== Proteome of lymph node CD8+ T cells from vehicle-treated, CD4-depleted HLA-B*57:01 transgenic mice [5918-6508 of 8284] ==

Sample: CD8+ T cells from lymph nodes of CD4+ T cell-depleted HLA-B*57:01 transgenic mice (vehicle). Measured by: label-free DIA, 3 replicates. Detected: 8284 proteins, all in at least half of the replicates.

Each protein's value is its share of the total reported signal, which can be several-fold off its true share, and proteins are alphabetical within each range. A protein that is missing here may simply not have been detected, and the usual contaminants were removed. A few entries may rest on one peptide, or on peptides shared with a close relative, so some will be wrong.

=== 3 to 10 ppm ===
Abcc4 – ATP-binding cassette sub-family C member 4
Abhd17a – Alpha/beta hydrolase domain-containing protein 17A
Acp2 – Lysosomal acid phosphatase
Actn2 – Alpha-actinin-2
Adck5 – Uncharacterized aarF domain-containing protein kinase 5
Aff2 – AF4/FMR2 family member 2
Aff4 – AF4/FMR2 family member 4
Afg1l – AFG1-like ATPase
Ak6 – Adenylate kinase isoenzyme 6
Akr1e2 – 1,5-anhydro-D-fructose reductase
Aktip – AKT-interacting protein
Alkbh1 – Nucleic acid dioxygenase ALKBH1
Alkbh7 – Alpha-ketoglutarate-dependent dioxygenase alkB homolog 7, mitochondrial
Als2 – Alsin
Ambra1 – Activating molecule in BECN1-regulated autophagy protein 1
Anapc16 – Anaphase-promoting complex subunit 16
Ankib1 – Ankyrin repeat and IBR domain-containing protein 1
Ankrd39 – Ankyrin repeat domain-containing protein 39
Ap4e1 – AP-4 complex subunit epsilon-1
Ap5m1 – AP-5 complex subunit mu-1
Aph1a – Gamma-secretase subunit APH-1A
Apoh – Beta-2-glycoprotein 1
Appbp2 – Amyloid protein-binding protein 2
Arap2 – Arf-GAP with Rho-GAP domain, ANK repeat and PH domain-containing protein 2
Arel1 – Apoptosis-resistant E3 ubiquitin protein ligase 1
Arhgap10 – Rho GTPase-activating protein 10
Arhgap12 – Rho GTPase-activating protein 12
Arhgap28 – Rho GTPase-activating protein 28
Arnt – Aryl hydrocarbon receptor nuclear translocator
Arsa – Arylsulfatase A
Art4 – Ecto-ADP-ribosyltransferase 4
Asb3 – Ankyrin repeat and SOCS box protein 3
Ash1l – Histone-lysine N-methyltransferase ASH1L
Asns – Asparagine synthetase [glutamine-hydrolyzing]
Atad5 – ATPase family AAA domain-containing protein 5
Atf2 – Cyclic AMP-dependent transcription factor ATF-2
Atn1 – Atrophin-1
Atp13a3 – Polyamine-transporting ATPase 13A3
Atp6v0a1 – V-type proton ATPase 116 kDa subunit a 1
Atp9b – Probable phospholipid-transporting ATPase IIB
Axin1 – Axin-1
B3glct – Beta-1,3-glucosyltransferase
Bank1 – B-cell scaffold protein with ankyrin repeats
Bap1 – Ubiquitin carboxyl-terminal hydrolase BAP1
Bcl11a – BCL11 transcription factor A
Bcl3 – B-cell lymphoma 3 protein homolog
Bend3 – BEN domain-containing protein 3
Bfar – Bifunctional apoptosis regulator
Bicral – BRD4-interacting chromatin-remodeling complex-associated protein-like
C1d – Nuclear nucleic acid-binding protein C1D
C1galt1c1 – C1GALT1-specific chaperone 1
C2cd2 – C2 domain-containing protein 2
Calcoco1 – Calcium-binding and coiled-coil domain-containing protein 1
Cbr3 – Carbonyl reductase [NADPH] 3
Ccdc126 – Coiled-coil domain-containing protein 126
Ccdc134 – Coiled-coil domain-containing protein 134
Ccdc15 – Coiled-coil domain-containing protein 15
Ccdc69 – Coiled-coil domain-containing protein 69
Ccnc – Cyclin-C
Ccne1 – G1/S-specific cyclin-E1
Ccser2 – Serine-rich coiled-coil domain-containing protein 2
Cd180 – CD180 antigen
Cd200 – OX-2 membrane glycoprotein
Cd40 – Tumor necrosis factor receptor superfamily member 5
Cd79a – B-cell antigen receptor complex-associated protein alpha chain
Cd79b – B-cell antigen receptor complex-associated protein beta chain
Cd9 – CD9 antigen
Cdca2 – Cell division cycle-associated protein 2
Cdca8 – Borealin
Cdk10 – Cyclin-dependent kinase 10
Cenpq – Centromere protein Q
Cep19 – Centrosomal protein of 19 kDa
Cep295 – Centrosomal protein of 295 kDa
Cep78 – Centrosomal protein of 78 kDa
Cfap20 – Cilia- and flagella-associated protein 20
Cfap298 – Cilia- and flagella-associated protein 298
Chchd6 – MICOS complex subunit Mic25
Chd6 – Chromodomain-helicase-DNA-binding protein 6
Chek2 – Serine/threonine-protein kinase Chk2
Chtf8 – Chromosome transmission fidelity protein 8 homolog
Cip2a – Protein CIP2A
Cldnd1 – Claudin domain-containing protein 1
Cnot4 – CCR4-NOT transcription complex subunit 4
Coa5 – Cytochrome c oxidase assembly factor 5
Cobll1 – Cordon-bleu protein-like 1
Cog8 – Conserved oligomeric Golgi complex subunit 8
Col1a2 – Collagen alpha-2(I) chain
Cox11 – Cytochrome c oxidase assembly protein COX11, mitochondrial
Cpd – Carboxypeptidase D
Cry1 – Cryptochrome-1
Crybg3 – Beta/gamma crystallin domain-containing protein 3
Cryzl2 – Quinone oxidoreductase-like protein 2
Ctbs – Di-N-acetylchitobiase
Ctsg – Cathepsin G
Cybb – NADPH oxidase 2
Cyp2b10 – Cytochrome P450 2B10
Cyp4v2 – Cytochrome P450 4V2
Cyth3 – Cytohesin-3
D2hgdh – D-2-hydroxyglutarate dehydrogenase, mitochondrial
Decr2 – Peroxisomal 2,4-dienoyl-CoA reductase [(3E)-enoyl-CoA-producing]
Dennd3 – DENN domain-containing protein 3
Dgkh – Diacylglycerol kinase eta
Dhps – Deoxyhypusine synthase
Dhrs13 – Dehydrogenase/reductase SDR family member 13
Dock5 – Dedicator of cytokinesis protein 5
DSCC1 – Sister chromatid cohesion protein DCC1
Dtnbp1 – Dysbindin
Dusp19 – Dual specificity protein phosphatase 19
Dyrk2 – Dual specificity tyrosine-phosphorylation-regulated kinase 2
Ebag9 – Receptor-binding cancer antigen expressed on SiSo cells
Edem3 – ER degradation-enhancing alpha-mannosidase-like protein 3
Elac1 – Zinc phosphodiesterase ELAC protein 1
Elmo3 – Engulfment and cell motility protein 3
Emc10 – ER membrane protein complex subunit 10
Entpd6 – Ectonucleoside triphosphate diphosphohydrolase 6
Epc2 – Enhancer of polycomb homolog 2
Ercc6 – DNA excision repair protein ERCC-6
Erlin1 – Erlin-1
Etfbkmt – Electron transfer flavoprotein beta subunit lysine methyltransferase
Etnk1 – Ethanolamine kinase 1
Etv3 – ETS translocation variant 3
Etv6 – Transcription factor ETV6
Fam151b – Protein FAM151B
Fam210b – Protein FAM210B, mitochondrial
Fam76a – Protein FAM76A
Fanci – Fanconi anemia group I protein homolog
Fbxl15 – F-box/LRR-repeat protein 15
Fbxo11 – F-box only protein 11
Fbxo46 – F-box only protein 46
Fcf1 – rRNA-processing protein FCF1 homolog
Fchsd2 – F-BAR and double SH3 domains protein 2
Fcsk – L-fucose kinase
Fem1aa – Protein fem-1 homolog A-A
Fem1b – Protein fem-1 homolog B
Fgb – Fibrinogen beta chain
Fis1 – Mitochondrial fission 1 protein
Fkrp – Ribitol 5-phosphate transferase FKRP
Fndc3a – Fibronectin type-III domain-containing protein 3A
Folr2 – Folate receptor beta
Foxp4 – Forkhead box protein P4
Fut8 – Alpha-(1,6)-fucosyltransferase
Fv1 – Friend virus susceptibility protein 1
Gabarap – Gamma-aminobutyric acid receptor-associated protein
Gas8 – Dynein regulatory complex subunit 4
Gatad1 – GATA zinc finger domain-containing protein 1
Ggcx – Vitamin K-dependent gamma-carboxylase
Gimap6 – GTPase IMAP family member 6
Gins2 – DNA replication complex GINS protein PSF2
Glrx – Glutaredoxin-1
Golim4 – Golgi integral membrane protein 4
Gon7 – EKC/KEOPS complex subunit GON7
Gpbp1 – Vasculin
Gpbp1l1 – Vasculin-like protein 1
Gpcpd1 – Glycerophosphocholine phosphodiesterase GPCPD1
Gpm6b – Neuronal membrane glycoprotein M6-b
Gpn3 – GPN-loop GTPase 3
Gpr107 – Protein GPR107
Gpr18 – N-arachidonyl glycine receptor
Gpr89 – Golgi pH regulator
Gtdc1 – tRNA-queuosine alpha-mannosyltransferase
Gtpbp2 – GTP-binding protein 2
Gxylt1 – Glucoside xylosyltransferase 1
Hace1 – E3 ubiquitin-protein ligase HACE1
Harbi1 – Putative nuclease HARBI1
Hck – Tyrosine-protein kinase HCK
Hcst – Hematopoietic cell signal transducer
Hip1 – Huntingtin-interacting protein 1
Hirip3 – HIRA-interacting protein 3
Hk3 – Hexokinase-3
Hmces – Abasic site processing protein HMCES
Hmg20b – SWI/SNF-related matrix-associated actin-dependent regulator of chromatin subfamily E member 1-related
Hook1 – Protein Hook homolog 1
Hsh2d – Hematopoietic SH2 domain-containing protein
Ifit2 – Interferon-induced protein with tetratricopeptide repeats 2
Ifnar2 – Interferon alpha/beta receptor 2
Ifngr1 – Interferon gamma receptor 1
Ift27 – Intraflagellar transport protein 27 homolog
Il12rb1 – Interleukin-12 receptor subunit beta-1
Il2ra – Interleukin-2 receptor subunit alpha
Incenp – Inner centromere protein
Ing1 – Inhibitor of growth protein 1
Ino80c – INO80 complex subunit C
Iqsec1 – IQ motif and SEC7 domain-containing protein 1
Itgax – Integrin alpha-X
Itgb3 – Integrin beta-3
Itm2c – Integral membrane protein 2C
Jak2 – Tyrosine-protein kinase JAK2
Jchain – Immunoglobulin J chain
Kat14 – Cysteine-rich protein 2-binding protein
Kat6b – Histone acetyltransferase KAT6B
Kdm5c – Lysine-specific demethylase 5C
Kdm6b – Lysine-specific demethylase 6B
Kdm8 – Bifunctional peptidase and arginyl-hydroxylase JMJD5
Kiaa0319l – Dyslexia-associated protein KIAA0319-like protein
Kif11 – Kinesin-like protein KIF11
Kif1c – Kinesin-like protein KIF1C
Kif4 – Chromosome-associated kinesin KIF4
Kifbp – KIF-binding protein
Klhdc3 – Kelch domain-containing protein 3
Klhl42 – Kelch-like protein 42
Kmt5b – Histone-lysine N-methyltransferase KMT5B
Knop1 – Lysine-rich nucleolar protein 1
Lias – Lipoyl synthase, mitochondrial
Lin37 – Protein lin-37 homolog
Lin52 – Protein lin-52 homolog
Lpin1 – Phosphatidate phosphatase LPIN1
Lrrfip2 – Leucine-rich repeat flightless-interacting protein 2
Lsm14b – Protein LSM14 homolog B
Ltb – Lymphotoxin-beta
Lysmd3 – LysM and putative peptidoglycan-binding domain-containing protein 3
Lztr1 – Leucine-zipper-like transcriptional regulator 1
Maff – Transcription factor MafF
Maip1 – m-AAA protease-interacting protein 1, mitochondrial
Man2a2 – Alpha-mannosidase 2x
Maoa – Amine oxidase [flavin-containing] A
Map3k1 – Mitogen-activated protein kinase kinase kinase 1
Map3k5 – Mitogen-activated protein kinase kinase kinase 5
Mapkap1 – Target of rapamycin complex 2 subunit MAPKAP1
Max – Protein max
Mbtps1 – Membrane-bound transcription factor site-1 protease
Mctp2 – Multiple C2 and transmembrane domain-containing protein 2
Med13l – Mediator of RNA polymerase II transcription subunit 13-like
Med20 – Mediator of RNA polymerase II transcription subunit 20
Mfsd5 – Molybdate-anion transporter
Mfsd6 – Major facilitator superfamily domain-containing protein 6
Mical3 – [F-actin]-monooxygenase MICAL3
Mier3 – Mesoderm induction early response protein 3
Mindy1 – Ubiquitin carboxyl-terminal hydrolase MINDY-1
Mllt3 – Protein AF-9
Mlxip – MLX-interacting protein
Mon1a – Vacuolar fusion protein MON1 homolog A
Mphosph6 – M-phase phosphoprotein 6
Mpo – Myeloperoxidase
Mrm2 – rRNA methyltransferase 2, mitochondrial
Mrpl57 – Large ribosomal subunit protein mL63
Msantd4 – Myb/SANT-like DNA-binding domain-containing protein 4
Msrb2 – Methionine-R-sulfoxide reductase B2, mitochondrial
Mtatp8 – ATP synthase F(0) complex subunit 8
Mus81 – Structure-specific endonuclease subunit MUS81
Mutyh – Adenine DNA glycosylase
N4bp1 – NEDD4-binding protein 1
N4bp2l1 – NEDD4-binding protein 2-like 1
Naa11 – N-alpha-acetyltransferase 11
Naip1 – Baculoviral IAP repeat-containing protein 1a
Ndufb1 – NADH dehydrogenase [ubiquinone] 1 beta subcomplex subunit 1
Ndufb3 – NADH dehydrogenase [ubiquinone] 1 beta subcomplex subunit 3
Nfic – Nuclear factor 1 C-type
Ngp – Neutrophilic granule protein
Nme7 – Nucleoside diphosphate kinase homolog 7
Nod1 – Nucleotide-binding oligomerization domain-containing protein 1
Npl – N-acetylneuraminate lyase
Nprl2 – GATOR1 complex protein NPRL2
Nprl3 – GATOR1 complex protein NPRL3
Nr2c1 – Nuclear receptor subfamily 2 group C member 1
Nr4a3 – Nuclear receptor subfamily 4 group A member 3
Nrp1 – Neuropilin-1
Nsg2 – Neuronal vesicle trafficking-associated protein 2
Nsun4 – 5-cytosine rRNA methyltransferase NSUN4
Nubp1 – Cytosolic Fe-S cluster assembly factor NUBP1
Nufip2 – FMR1-interacting protein NUFIP2
Ogfod3 – 2-oxoglutarate and iron-dependent oxygenase domain-containing protein 3
Osbpl3 – Oxysterol-binding protein-related protein 3
P03987 – Ig gamma-3 chain C region
P06320 – T-cell receptor beta chain V region CTL-F3
P2rx7 – P2X purinoceptor 7
Pacc1 – Proton-activated chloride channel
Pank3 – Pantothenate kinase 3
Patz1 – POZ (BTB) and AT hook-containing zinc finger 1
Pbx2 – Pre-B-cell leukemia transcription factor 2
Pdcd1 – Programmed cell death protein 1
Pde8a – High affinity cAMP-specific and IBMX-insensitive 3',5'-cyclic phosphodiesterase 8A
Pdk2 – [Pyruvate dehydrogenase (acetyl-transferring)] kinase isozyme 2, mitochondrial
Peds1 – Plasmanylethanolamine desaturase 1
Pex13 – Peroxisomal membrane protein PEX13
Pex3 – Peroxisomal biogenesis factor 3
Pex7 – Peroxisomal targeting signal 2 receptor
Pfkfb4 – 6-phosphofructo-2-kinase/fructose-2,6-bisphosphatase 4
Pfn2 – Profilin-2
Pgap2 – Acyltransferase PGAP2
Phkg2 – Phosphorylase b kinase gamma catalytic chain, liver/testis isoform
Phtf1 – Protein PHTF1
Pigb – GPI alpha-1,2-mannosyltransferase 3
Pigp – Phosphatidylinositol N-acetylglucosaminyltransferase subunit P
Pigw – Glucosaminyl-phosphatidylinositol-acyltransferase PIGW
Pilra – Paired immunoglobulin-like type 2 receptor alpha
Pip5k1c – Phosphatidylinositol 4-phosphate 5-kinase type-1 gamma
Pitpnm2 – Membrane-associated phosphatidylinositol transfer protein 2
Plekho1 – Pleckstrin homology domain-containing family O member 1
Plp2 – Proteolipid protein 2
Poll – DNA polymerase lambda
Polr2m – DNA-directed RNA polymerase II subunit GRINL1A
Polr3gl – DNA-directed RNA polymerase III subunit RPC7-like
Ppfia2 – Liprin-alpha-2
Prag1 – Inactive tyrosine-protein kinase PRAG1
Prc1 – Protein regulator of cytokinesis 1
Prepl – Prolyl endopeptidase-like
Prim2 – DNA primase large subunit
Psen2 – Presenilin-2
Psmb7 – Proteasome subunit beta type-7
Ptpn13 – Tyrosine-protein phosphatase non-receptor type 13
Pxmp4 – Peroxisomal membrane protein 4
Pygl – Glycogen phosphorylase, liver form
Q9CQ90 – Uncharacterized protein C9orf85 homolog
Qsox2 – Sulfhydryl oxidase 2
R3hcc1 – R3H and coiled-coil domain-containing protein 1
Rab11fip4 – Rab11 family-interacting protein 4
Rab22a – Ras-related protein Rab-22A
Rab23 – Ras-related protein Rab-23
Rab3a – Ras-related protein Rab-3A
Rab4a – Ras-related protein Rab-4A
Racgap1 – Rac GTPase-activating protein 1
Rad23b – UV excision repair protein RAD23 homolog B
Ralgapa2 – Ral GTPase-activating protein subunit alpha-2
Ramp1 – Receptor activity-modifying protein 1
Rangrf – Ran guanine nucleotide release factor
Rap1gap2 – Rap1 GTPase-activating protein 2
Rarg – Retinoic acid receptor gamma
Rassf1 – Ras association domain-containing protein 1
Rb1 – Retinoblastoma-associated protein
Rbm43 – RNA-binding protein 43
Rbm48 – RNA-binding protein 48
Rc3h1 – Roquin-1
Relch – RAB11-binding protein RELCH
Repin1 – DNA-binding protein REPIN1
Rfx2 – DNA-binding protein RFX2
Rims3 – Regulating synaptic membrane exocytosis protein 3
Rint1 – RAD50-interacting protein 1
Rnf145 – RING finger protein 145
Rnf166 – E3 ubiquitin-protein ligase RNF166
Rnf220 – E3 ubiquitin-protein ligase Rnf220
Rnf34 – E3 ubiquitin-protein ligase RNF34
Rpp14 – Ribonuclease P protein subunit p14
Rreb1 – Ras-responsive element-binding protein 1
Rsad2 – S-adenosylmethionine-dependent nucleotide dehydratase RSAD2
Rspry1 – RING finger and SPRY domain-containing protein 1
Rsrp1 – Arginine/serine-rich protein 1
Sardh – Sarcosine dehydrogenase, mitochondrial
Scai – Protein SCAI
Serpinh1 – Serpin H1
Sfmbt1 – Scm-like with four MBT domains protein 1
Sfn – 14-3-3 protein sigma
Sgk3 – Serine/threonine-protein kinase Sgk3
Shcbp1 – SHC SH2 domain-binding protein 1
Shtn1 – Shootin-1
Sirt6 – NAD-dependent protein deacylase sirtuin-6
Slamf1 – Signaling lymphocytic activation molecule
Slamf7 – SLAM family member 7
Slc12a9 – Solute carrier family 12 member 9
Slc23a2 – Solute carrier family 23 member 2
Slc25a30 – Kidney mitochondrial carrier protein 1
Slc25a40 – Mitochondrial glutathione transporter SLC25A40
Slc26a2 – Sulfate transporter
Slc31a1 – High affinity copper uptake protein 1
Slc37a1 – Glucose-6-phosphate exchanger SLC37A1
Slc4a7 – Sodium bicarbonate cotransporter 3
Smad5 – Mothers against decapentaplegic homolog 5
Snapc1 – snRNA-activating protein complex subunit 1
Snapc4 – snRNA-activating protein complex subunit 4
Snx10 – Sorting nexin-10
Snx30 – Sorting nexin-30
Sorbs1 – Sorbin and SH3 domain-containing protein 1
Sos2 – Son of sevenless homolog 2
Spcs3 – Signal peptidase complex subunit 3
Spindoc – Spindlin interactor and repressor of chromatin-binding protein
Sppl2b – Signal peptide peptidase-like 2B
Spryd7 – SPRY domain-containing protein 7
Srebf2 – Sterol regulatory element-binding protein 2
St7 – Suppressor of tumorigenicity 7 protein
St8sia1 – Alpha-N-acetylneuraminide alpha-2,8-sialyltransferase
Stk3 – Serine/threonine-protein kinase 3
Stx11 – Syntaxin-11
Sugp2 – SURP and G-patch domain-containing protein 2
Sumf1 – Formylglycine-generating enzyme
Susd2 – Sushi domain-containing protein 2
Sys1 – Protein SYS1 homolog
Taf1a – TATA box-binding protein-associated factor RNA polymerase I subunit A
Taf1c – TATA box-binding protein-associated factor RNA polymerase I subunit C
Taf4b – Transcription initiation factor TFIID subunit 4B
Tafazzin – Tafazzin
Tango6 – Transport and Golgi organization protein 6 homolog
Tbc1d25 – TBC1 domain family member 25
Tbc1d7 – TBC1 domain family member 7
Tcf25 – Ribosome quality control complex subunit TCF25
Tep1 – Telomerase protein component 1
Tet3 – Methylcytosine dioxygenase TET3
Thap1 – THAP domain-containing protein 1
Themis2 – Protein THEMIS2
Thg1l – Probable tRNA(His) guanylyltransferase
Ticam1 – TIR domain-containing adapter molecule 1
Tigd2 – Tigger transposable element-derived protein 2
Timm17a – Mitochondrial import inner membrane translocase subunit Tim17-A
Tjp2 – Tight junction protein 2
Tlr9 – Toll-like receptor 9
Tmem201 – Transmembrane protein 201
Tmem259 – Membralin
Tmem263 – Transmembrane protein 263
Tmem268 – Transmembrane protein 268
Tmem35b – Transmembrane protein 35B
Tmem70 – Transmembrane protein 70, mitochondrial
Tmem94 – Transmembrane protein 94
Tmtc4 – Protein O-mannosyl-transferase TMTC4
Tnfaip3 – Tumor necrosis factor alpha-induced protein 3
Tnfrsf1b – Tumor necrosis factor receptor superfamily member 1B
Tnfsf10 – Tumor necrosis factor ligand superfamily member 10
Tnrc6a – Trinucleotide repeat-containing gene 6A protein
Tomm5 – Mitochondrial import receptor subunit TOM5 homolog
Tor4a – Torsin-4A
Tpmt – Thiopurine S-methyltransferase
Traf3 – TNF receptor-associated factor 3
Trim35 – E3 ubiquitin-protein ligase TRIM35
Trmt13 – tRNA:m(4)X modification enzyme TRM13 homolog
Trmt2b – tRNA (uracil-5-)-methyltransferase homolog B
Tsc22d2 – TSC22 domain family protein 2
Ttc28 – Tetratricopeptide repeat protein 28
Ttf2 – Transcription termination factor 2
Tti1 – TELO2-interacting protein 1 homolog
Ubac1 – Ubiquitin-associated domain-containing protein 1
Ube2s – Ubiquitin-conjugating enzyme E2 S
Ugdh – UDP-glucose 6-dehydrogenase
Unc93b1 – Protein unc-93 homolog B1
Upk3bl1 – Uroplakin-3b-like protein 1
Usp20 – Ubiquitin carboxyl-terminal hydrolase 20
Vcam1 – Vascular cell adhesion protein 1
Vhl – von Hippel-Lindau disease tumor suppressor
Vmac – Vimentin-type intermediate filament-associated coiled-coil protein
Vps26c – Vacuolar protein sorting-associated protein 26C
Wdfy4 – WD repeat- and FYVE domain-containing protein 4
Wdr20 – WD repeat-containing protein 20
Yju2b – Probable splicing factor YJU2B
Zbtb14 – Zinc finger and BTB domain-containing protein 14
Zbtb17 – Zinc finger and BTB domain-containing protein 17
Zbtb33 – Transcriptional regulator Kaiso
Zc3h12a – Endoribonuclease ZC3H12A
Zc3hav1l – Zinc finger CCCH-type antiviral protein 1-like
Zcchc4 – rRNA N(6)-adenosine-methyltransferase ZCCHC4
Zcchc9 – Zinc finger CCHC domain-containing protein 9
Zdhhc21 – Palmitoyltransferase ZDHHC21
Zdhhc7 – Palmitoyltransferase ZDHHC7
Zftraf1 – Zinc finger TRAF-type-containing protein 1
Zfyve16 – Zinc finger FYVE domain-containing protein 16
Znf131 – Zinc finger protein 131
Znf318 – Zinc finger protein 318
Znf394 – Zinc finger protein 394
Znf414 – Zinc finger protein 414
Znf526 – Zinc finger protein 526
Znf579 – Zinc finger protein 579
Znf639 – Zinc finger protein 639
Znf653 – Zinc finger protein 653
Znf710 – Zinc finger protein 710
Zrsr2 – U2 small nuclear ribonucleoprotein auxiliary factor 35 kDa subunit-related protein 2

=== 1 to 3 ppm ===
Aagab – Alpha- and gamma-adaptin-binding protein p34
Aasdh – Beta-alanine-activating enzyme
Abcb10 – ATP-binding cassette sub-family B member 10, mitochondrial
Abhd2 – Monoacylglycerol lipase ABHD2
Abracl – Costars family protein ABRACL
Alg13 – UDP-N-acetylglucosamine transferase subunit ALG13
Ankrd27 – Ankyrin repeat domain-containing protein 27
Ap5s1 – AP-5 complex subunit sigma-1
Arv1 – Protein ARV1
Asxl2 – Putative Polycomb group protein ASXL2
B3gat3 – Galactosylgalactosylxylosylprotein 3-beta-glucuronosyltransferase 3
Blk – Tyrosine-protein kinase Blk
Blnk – B-cell linker protein
Bmal1 – Basic helix-loop-helix ARNT-like protein 1
Bri3 – Membrane protein BRI3
Bsdc1 – BSD domain-containing protein 1
Btbd1 – BTB/POZ domain-containing protein 1
C1qc – Complement C1q subcomponent subunit C
Cables2 – CDK5 and ABL1 enzyme substrate 2
Camkk2 – Calcium/calmodulin-dependent protein kinase kinase 2
Cbfa2t3 – Protein CBFA2T3
Ccdc61 – Centrosomal protein CCDC61
Ccl21b/Ccl21c – C-C motif chemokine 21b
Ccnq – Cyclin-Q
Cd96 – T-cell surface protein tactile
Cemip2 – Cell surface hyaluronidase
Cenpp – Centromere protein P
Ces2c – Acylcarnitine hydrolase
Chaf1a – Chromatin assembly factor 1 subunit A
Cox19 – Cytochrome c oxidase assembly protein COX19
Cptp – Ceramide-1-phosphate transfer protein
Crat – Carnitine O-acetyltransferase
Cyth2 – Cytohesin-2
Dcaf15 – DDB1- and CUL4-associated factor 15
Dhrs11 – Dehydrogenase/reductase SDR family member 11
Dnajb12 – DnaJ homolog subfamily B member 12
Dnajc21 – DnaJ homolog subfamily C member 21
Dnase1l1 – Deoxyribonuclease-1-like 1
Eef1a2 – Elongation factor 1-alpha 2
Erf – ETS domain-containing transcription factor ERF
Esrra – Steroid hormone receptor ERR1
Fbxo9 – F-box only protein 9
Fchsd1 – F-BAR and double SH3 domains protein 1
Fgr – Tyrosine-protein kinase Fgr
Fmo1 – Flavin-containing monooxygenase 1
Foxp3 – Forkhead box protein P3
Gmcl1 – Germ cell-less protein-like 1
Gnptab – N-acetylglucosamine-1-phosphotransferase subunits alpha/beta
Gpank1 – G patch domain and ankyrin repeat-containing protein 1
Gprin3 – G protein-regulated inducer of neurite outgrowth 3
Gpsm1 – G-protein-signaling modulator 1
Gstm5 – Glutathione S-transferase Mu 5
Gys1 – Glycogen [starch] synthase, muscle
Gzmb – Granzyme B(G,H)
Heatr5a – HEAT repeat-containing protein 5A
Hipk1 – Homeodomain-interacting protein kinase 1
Ift140 – Intraflagellar transport protein 140 homolog
Impact – Protein IMPACT
Kdelr3 – ER lumen protein-retaining receptor 3
Kdm4c – Lysine-specific demethylase 4C
Klf16 – Krueppel-like factor 16
Klra1 – T-cell surface glycoprotein YE1/48
Klrk1 – NKG2-D type II integral membrane protein
Lyrm7 – Complex III assembly factor LYRM7
Mef2a – Myocyte-specific enhancer factor 2A
Mgat4a – Alpha-1,3-mannosyl-glycoprotein 4-beta-N-acetylglucosaminyltransferase A
Mib1 – E3 ubiquitin-protein ligase MIB1
Mib2 – E3 ubiquitin-protein ligase MIB2
Mnt – Max-binding protein MNT
Mpnd – MPN domain-containing protein
Mrm3 – rRNA methyltransferase 3, mitochondrial
Mrps2 – Small ribosomal subunit protein uS2m
Mrs2 – Magnesium transporter MRS2 homolog, mitochondrial
Mtrf1 – Peptide chain release factor 1, mitochondrial
Mvb12b – Multivesicular body subunit 12B
Myom1 – Myomesin-1
Nabp1 – SOSS complex subunit B2
Nabp2 – SOSS complex subunit B1
Nadsyn1 – Glutamine-dependent NAD(+) synthetase
Nckipsd – NCK-interacting protein with SH3 domain
Nfia – Nuclear factor 1 A-type
Niban2 – Protein Niban 2
Nt5m – 5'(3')-deoxyribonucleotidase, mitochondrial
Nubpl – Iron-sulfur cluster transfer protein NUBPL
Oplah – 5-oxoprolinase
Pclo – Protein piccolo
Per1 – Period circadian protein homolog 1
Pex12 – Peroxisome assembly protein 12
Pex5 – Peroxisomal targeting signal 1 receptor
Phkb – Phosphorylase b kinase regulatory subunit beta
Phlpp1 – PH domain leucine-rich repeat-containing protein phosphatase 1
Phyh – Phytanoyl-CoA dioxygenase, peroxisomal
Pik3r2 – Phosphatidylinositol 3-kinase regulatory subunit beta
Polr3g – DNA-directed RNA polymerase III subunit RPC7
Prmt7 – Protein arginine N-methyltransferase 7
Pttg1ip – Pituitary tumor-transforming gene 1 protein-interacting protein
Pxylp1 – 2-phosphoxylose phosphatase 1
Q0VG49 – Uncharacterized protein C15orf61 homolog
Rapgef4 – Rap guanine nucleotide exchange factor 4
Rara – Retinoic acid receptor alpha
Rmnd5b – E3 ubiquitin-protein transferase RMND5B
Rnf13 – E3 ubiquitin-protein ligase RNF13
Rnf138 – E3 ubiquitin-protein ligase RNF138
Rpl34 – Large ribosomal subunit protein eL34
Samd4b – Protein Smaug homolog 2
Sap30l – Histone deacetylase complex subunit SAP30L
Scap – Sterol regulatory element-binding protein cleavage-activating protein
Scd1 – Acyl-CoA desaturase 1
Scin – Scinderin
Sec14l1 – SEC14-like protein 1
Sh3bp2 – SH3 domain-binding protein 2
Slamf6 – SLAM family member 6
Slc2a8 – Solute carrier family 2, facilitated glucose transporter member 8
Slc44a1 – Choline transporter-like protein 1
Ssh1 – Protein phosphatase Slingshot homolog 1
Steap3 – Metalloreductase STEAP3
Tex2 – Testis-expressed protein 2
Tfpt – TCF3 fusion partner homolog
Tjap1 – Tight junction-associated protein 1
Tm7sf3 – Transmembrane 7 superfamily member 3
Tmem143 – Transmembrane protein 143
Tmem234 – Transmembrane protein 234
Tpx2 – Targeting protein for Xklp2
Trp53inp1 – Tumor protein p53-inducible nuclear protein 1
Tsen2 – tRNA-splicing endonuclease subunit Sen2
Tstd3 – Thiosulfate sulfurtransferase/rhodanese-like domain-containing protein 3
Ttc17 – Tetratricopeptide repeat protein 17
Tysnd1 – Peroxisomal leader peptide-processing protease
Tyw3 – tRNA wybutosine-synthesizing protein 3 homolog
Usp1 – Ubiquitin carboxyl-terminal hydrolase 1
Vgll4 – Transcription cofactor vestigial-like protein 4
Wfs1 – Wolframin
Wwp2 – NEDD4-like E3 ubiquitin-protein ligase WWP2
Ydjc – Carbohydrate deacetylase
Zbtb45 – Zinc finger and BTB domain-containing protein 45
Zcchc10 – Zinc finger CCHC domain-containing protein 10
Zcchc2 – Zinc finger CCHC domain-containing protein 2
Zfyve27 – Protrudin
Znf628 – Zinc finger protein 628
Zscan21 – Zinc finger and SCAN domain-containing protein 21
Zxdb – Zinc finger X-linked protein ZXDB